## Dmel\CG7518 (Uncharacterized protein, isoform F) in Drosophila melanogaster

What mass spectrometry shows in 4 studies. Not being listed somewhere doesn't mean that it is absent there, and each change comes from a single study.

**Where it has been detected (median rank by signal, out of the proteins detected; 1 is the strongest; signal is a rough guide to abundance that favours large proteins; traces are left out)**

• S2 cells (Drosophila melanogaster with Cricket paralysis virus)  #120 of 1400 (1 study)
• S2 cells  #150 of 1400 (1 study)
• testis  #2400 of 5700 (1 study)
• prepupa  #3500 of 6900 (1 study)
• larva  #3400 of 5000 (1 study)

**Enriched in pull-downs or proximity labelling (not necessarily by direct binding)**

• MIM-Emerald pull-down vs yw control pull-down, in anti-GFP pull-downs from salivary glands of third instar Drosophila melanogaster larvae: 3.4-fold (n=4)